**BP3144, Glycosyltransferase, Bordetella pertussis**

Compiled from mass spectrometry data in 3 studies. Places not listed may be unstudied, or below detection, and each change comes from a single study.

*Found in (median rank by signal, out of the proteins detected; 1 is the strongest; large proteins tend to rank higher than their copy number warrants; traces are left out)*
cultured cells | #1300 of 1900 (2 studies, 1100 to 1600)

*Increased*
hfq deletion vs wild type, both in iron-depleted medium — Bordetella pertussis Tohama I cultured in Steiner-Scholte medium — quantified only in hfq mutant iron-depleted (n=4)
50 mM MgSO4 modulating conditions vs non-modulating conditions, in wild type — Bordetella pertussis Tohama I cells grown in Stainer-Scholte medium — 2.1x (n=5)